LPE O-20:0

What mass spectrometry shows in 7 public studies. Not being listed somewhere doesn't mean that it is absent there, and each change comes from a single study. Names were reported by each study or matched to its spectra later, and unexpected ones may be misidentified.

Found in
- liver (Mus musculus); 4 studies
- U2OS cells (Homo sapiens); 1 study
- adrenal gland (Mus musculus); 1 study
- feces (Mus musculus); 1 study
- small intestine (Mus musculus); 1 study
- liver tumor (Mus musculus); 1 study
- bone marrow-derived macrophages (Mus musculus); 1 study
- cultured cells (Trypanosoma brucei brucei); 1 study

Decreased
- bone marrow-derived macrophages from mice | LPS plus IFNγ vs untreated | 3.4× (n=4)
- liver tumors of male Alb-Cre mice aged 18 months vs livers of male Alb-Cre mice aged 18 months | SART1 knockout liver tumors vs wild type liver, at 18 months | 2.6× (n=3)